# Sus scrofa MGST3, Microsomal glutathione S-transferase 3

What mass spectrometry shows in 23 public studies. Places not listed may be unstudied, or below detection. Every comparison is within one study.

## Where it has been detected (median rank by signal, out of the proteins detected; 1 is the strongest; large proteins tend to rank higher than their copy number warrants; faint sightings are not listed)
* heart | rank 330 of 2400 (1 study)
* lung | rank 630 of 6100 (1 study)
* glomerulus | rank 340 of 1400 (1 study)
* breast | rank 500 of 2200 (1 study)
* heart left ventricle | rank 670 of 2400 (2 studies, 580 to 770)
* pancreatic ductal organoids | rank 1500 of 8300 (1 study)
* liver | rank 1300 of 3700 (2 studies, 540 to 2000)
* lung | rank 1600 of 4600 (1 study)
* artery | rank 1100 of 2100 (1 study)
* longissimus dorsi muscle | rank 1800 of 5100 (1 study)
* peripheral blood mononuclear cells | rank 1400 of 2800 (1 study)
* granulosa cells | rank 1500 of 3100 (1 study)
* right atrium | rank 2000 of 5200 (1 study)
* duodenum | rank 1700 of 3500 (1 study)
* cerebral cortex | rank 1900 of 4600 (1 study)
* pituitary gland | rank 2300 of 6400 (1 study)
* caudate nucleus | rank 2100 of 5100 (1 study)
* kidney | rank 1900 of 3300 (1 study)
* anterior pituitary cells | rank 2700 of 6400 (1 study)
* right ventricle | rank 2500 of 5000 (1 study)
* left atrium | rank 2600 of 5200 (1 study)
* lung upper lobe | rank 2000 of 2900 (1 study)
* lung lower lobe | rank 2100 of 3200 (1 study)
* pancreas | rank 3500 of 6500 (2 studies, 2900 to 4200)
* left ventricle | rank 3200 of 5000 (1 study)

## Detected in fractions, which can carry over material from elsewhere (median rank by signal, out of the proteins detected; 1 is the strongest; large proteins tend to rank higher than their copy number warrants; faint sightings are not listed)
* breast, decellularized extracellular matrix | rank 160 of 1300 (1 study)
* gastric parietal cells, tubulovesicles | rank 530 of 2400 (1 study)

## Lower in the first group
* 6 months vs 0 months old, large-body Lijiang pigs [longissimus dorsi muscle of large-body Lijiang pigs]: 1.6-fold (n=3)
* 6 months vs 0 months old, small-body Lijiang pigs [longissimus dorsi muscle of small-body Lijiang pigs]: 2.6-fold (n=3)
* endpoint after lavage and harmful ventilation vs before injury [lung biopsies of anaesthetised Yorkshire pigs]: 2.7-fold (n=2)